Title: Trypanosoma brucei Tb927.4.1270 (ruvB-like DNA helicase, putative)

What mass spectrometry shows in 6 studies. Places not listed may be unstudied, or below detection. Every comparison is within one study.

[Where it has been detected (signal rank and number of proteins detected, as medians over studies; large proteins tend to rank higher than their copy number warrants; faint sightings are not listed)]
  cultured cells [#360 of 3700 (4 studies, 150 to 500)]
  bloodstream form [#440 of 3900 (1 study)]

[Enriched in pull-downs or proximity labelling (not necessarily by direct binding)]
  anti-GFP pull-downs from procyclic-form Trypanosoma brucei brucei cells | eYFP-MVP1 pull-down vs untagged parental control, Brij-36 low salt | 2.2× (n=3)